== REST corepressor 2 (Rcor2), Mus musculus ==

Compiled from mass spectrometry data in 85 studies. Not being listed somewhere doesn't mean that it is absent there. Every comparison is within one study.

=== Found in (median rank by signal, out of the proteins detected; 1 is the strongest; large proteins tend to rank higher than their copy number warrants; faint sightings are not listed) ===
• pancreatic cancer cells  rank 1100 of 7100 (1 study)
• spermatocytes  rank 1500 of 7000 (1 study)
• spermatogonia  rank 1400 of 5900 (2 studies, 1300 to 1600)
• somites  rank 1600 of 7500 (1 study)
• E0771 cells  rank 1500 of 6000 (1 study)
• retinal progenitor cells  rank 1300 of 4700 (1 study)
• neocortex  rank 1400 of 5100 (1 study)
• CGR8 cells  rank 1500 of 6000 (1 study)
• posterior presomitic mesoderm  rank 1700 of 7400 (1 study)
• anterior presomitic mesoderm  rank 1700 of 7500 (1 study)
• neural stem cells  rank 1700 of 6000 (2 studies, 1400 to 2100)
• embryonic stem cells  rank 1600 of 4900 (26 studies, middle half 1300 to 2000)
• pluripotent stem cells  rank 2000 of 7000 (1 study)
• embryonic cerebral cortex  rank 1900 of 6200 (2 studies, 1800 to 2100)
• embryo head  rank 2300 of 7400 (1 study)
• cortical neurons  rank 2000 of 5200 (2 studies, 1600 to 2300)
• hematopoietic progenitor cells  rank 2200 of 6600 (1 study)
• head  rank 2100 of 5800 (1 study)
• embryo  rank 2200 of 5700 (1 study)
• NIH-3T3 cells  rank 2400 of 5700 (1 study)
• gastruloids  rank 2400 of 5000 (1 study)
• inhibitory forebrain neurons  rank 2200 of 3800 (1 study)
• ML-1 cells  rank 3000 of 7000 (1 study)
• neuroblastoma tumor  rank 3500 of 8200 (2 studies, 2700 to 4300)
• testis  rank 3900 of 8900 (2 studies, 3200 to 4700)
• cortical neurons (Mus musculus with West Nile virus)  rank 3000 of 4800 (1 study)
• Neuro-2a cells  rank 3800 of 7200 (2 studies, 3200 to 4300)
• pancreatic epithelial cells  rank 3400 of 5400 (1 study)
• spinal cord stem cell cultures  rank 4400 of 7700 (1 study)
• Th2 cells  rank 4400 of 7200 (1 study)
• round spermatids  rank 4500 of 7000 (1 study)
• blood progenitor cells  rank 5100 of 8300 (1 study)
• hepatoma cells  rank 5200 of 8600 (1 study)
• hippocampal neurons  rank 5100 of 8000 (1 study)
• embryonic fibroblasts  rank 5200 of 7700 (1 study)
• striatum  rank 5300 of 7800 (1 study)

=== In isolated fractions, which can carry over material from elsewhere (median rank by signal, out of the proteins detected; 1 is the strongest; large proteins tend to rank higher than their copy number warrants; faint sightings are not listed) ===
• embryonic stem cells, nuclear extract  rank 570 of 3200 (2 studies, 550 to 600)
• pluripotent stem cells, chromatin  rank 900 of 5600 (1 study)
• embryonic stem cells, chromatin  rank 740 of 3500 (5 studies, 370 to 970)
• embryonic stem cells, nucleus  rank 810 of 4200 (3 studies, 480 to 1000)
• early differentiated embryonic stem cells, chromatin  rank 950 of 4200 (1 study)
• epiblast stem cells, chromatin  rank 1100 of 4000 (1 study)

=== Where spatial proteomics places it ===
• nuclear chromatin  E14TG2a cells
• chromatin  E14TG2a cells

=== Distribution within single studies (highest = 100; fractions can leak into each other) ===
• fractions of neural stem cells: nucleus 100, whole 29, cytosol 17

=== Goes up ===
• TLR9 ligand added vs none, in wild-type B cells stimulated with anti-IgM and anti-CD40 [splenic CD23+ B cells from mice, purified and stimulated in vitro]: 3.8× (n=4)
• TLR9 ligand added vs none, in Rock1 knockout B cells stimulated with anti-IgM and anti-CD40 [splenic CD23+ B cells from mice, purified and stimulated in vitro]: 4.2× (n=4)
• 24 h of epiblast-like cell induction vs untreated [mouse embryonic stem cells (E14TG2a) differentiated towards epiblast-like cells]: 1.6× (n=4)
• wild-type LSD1 rescue vs Lsd1 knockout [mouse CCE embryonic stem cells]: 1.4× (n=4)
• catalytic-mutant LSD1 (A540E/K662A) rescue vs Lsd1 knockout [mouse CCE embryonic stem cells]: 1.4× (n=4)
• Oat knockout vs heterozygous [retina of Oat mutant mouse line]: 1.8× (n=4)

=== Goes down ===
• quizartinib (24 h) vs untreated [mouse Ba/F3 cells expressing FLT3-ITD with the insertion in the tyrosine kinase domain]: 1.6× (n=4)
• midostaurin (100 nM, 24 h) vs untreated [subcellular fractions of mouse Ba/F3 cells expressing FLT3-ITD in the juxtamembrane domain]: 2.6× (n=3)
• PD184352 (2 uM) vs no inhibitor, both GP33-stimulated for 24 h [CD8 T cells sorted from lymph nodes of P14 TCR-transgenic mice after in vitro peptide stimulation]: 1.8× (n=3)
• Lsd1 knockout vs wild type [mouse CCE embryonic stem cells]: 1.4× (n=4)
• Elp3 knockout vs control, both DMSO [mouse EPP2 pancreatic cancer cells with doxycycline-induced Cas9]: 1.6× (n=5)
• 50 nM rapamycin (40 h) vs DMSO in control cells [mouse EPP2 pancreatic cancer cells with doxycycline-induced Cas9]: 1.6× (n=5)
• Ctu1 knockout vs control, both with 50 nM rapamycin [mouse EPP2 pancreatic cancer cells with doxycycline-induced Cas9]: 2.7× (n=5)
• Elp3 knockout vs control, both with 50 nM rapamycin [mouse EPP2 pancreatic cancer cells with doxycycline-induced Cas9]: 2.8× (n=5); this study has 2 more such comparisons
• E15.5 vs E14 [neocortex lysate of CD-1 mice]: 1.8× (n=3)
• P0 vs E17 [neocortex lysate of CD-1 mice]: 3.9× (n=3)
• round spermatids vs late diplotene spermatocytes [sorted male germ cells from mouse testis]: 1.8× (n=3)
• zygotene vs leptotene spermatocytes [sorted male germ cells from mouse testis]: 3.2× (n=3)

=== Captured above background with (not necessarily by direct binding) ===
• HA-IKZF1 wild-type pull-down vs control cells pull-down [anti-HA pull-downs from mouse B3 pre-B cells]: quantified only in IKZF1 wild type (n=3)
• anti-MYT1L pull-down vs IgG control, in wild-type mice [immunoprecipitates from brain hemispheres of newborn (P0) mice]: quantified only in WT MYT1L IP (n=3)
• BirA*-LSD1 pull-down vs BirA*-NLS, before retinoic acid [streptavidin pull-downs from mouse embryonic stem cells stably expressing BirA* fusion proteins]: 180× (n=4)
• BirA*-LSD1 pull-down vs BirA*-NLS, retinoic acid for 24 h [streptavidin pull-downs from mouse embryonic stem cells stably expressing BirA* fusion proteins]: 210× (n=4)
• BirA*-LSD1 pull-down vs BirA*-NLS, retinoic acid for 66 h [streptavidin pull-downs from mouse embryonic stem cells stably expressing BirA* fusion proteins]: 130× (n=4)
• wild-type Morc3-3xFLAG rescue pull-down vs untagged control pull-down [anti-FLAG pull-downs from crosslinked chromatin of mouse embryonic stem cells]: quantified only in Morc3 wt rescue (n=3)
• biotin-labelled p300 proximity pull-down vs no-biotin control [streptavidin pull-downs from mouse embryonic stem cells expressing a p300 proximity-labelling fusion]: quantified only in Plus biotin (n=6)
• ADNP-Avi-3xFLAG pull-down vs untagged control [streptavidin pull-downs from mouse embryonic stem cells]: quantified only in ADNP bait (n=3)
• wild-type HDAC1-Flag pull-down vs no-rescue control pull-down [anti-FLAG pull-downs from Hdac1/2 double-knockout mouse embryonic stem cells]: quantified only in HDAC1 WT (n=4)
• ADNP-3xFLAG-V5 pull-down vs untagged parental control [tag pull-downs from mouse embryonic stem cells]: quantified only in ADNP WT (n=3)
• KLF5 antibody pull-down vs IgG control [anti-KLF5 and control IgG immunoprecipitations from mouse E14 embryonic stem cells]: quantified only in ESC KLF5 (n=3)
• KLF5 antibody pull-down vs IgG control [anti-KLF5 and control IgG immunoprecipitations from mouse trophoblast stem cells]: quantified only in TSC KLF5 (n=3)

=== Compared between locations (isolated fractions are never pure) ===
• nucleus vs whole cell input [mouse neural stem cells]: 3.4× higher (n=4)
• nucleus vs cytosol [mouse neural stem cells]: 5.7× higher (n=4)

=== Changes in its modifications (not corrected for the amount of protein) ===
• S202 phosphorylation (Q8C796): pilocarpine-induced status epilepticus vs mock treatment, both 4 h after, diazepam given to both [hippocampus of adult male C57BL/6N mice]: 1.4× higher (n=4)
• S213 phosphorylation (Q8C796): chronic insulin vs untreated, both insulin-stimulated [mouse 3T3-L1 adipocytes differentiated in culture]: 1.9× higher (n=4)
• S213 phosphorylation (Q8C796): 450 mOsm/l medium vs 350 mOsm/l control, both at 37 °C [quiescent primary lung fibroblasts from mice, grown to confluence in culture]: 1.3× higher (n=2)
• S213 phosphorylation (Q8C796): day 3 vs day 1 after plating, wild-type Erk1 [mouse NIH3T3 cell clones stably expressing human Erk1]: 2.2× higher (n=3)
• S63 phosphorylation (Q8C796): Ybx1 shRNA knockdown vs non-targeting shRNA [mouse Ba/F3 pro-B cells expressing JAK2 V617F]: 1.6× lower (n=4)
• T219 phosphorylation (Q8C796): pilocarpine-induced status epilepticus vs mock treatment, both 24 h after, diazepam given to both [hippocampus of adult male C57BL/6N mice]: 1.6× lower (n=4)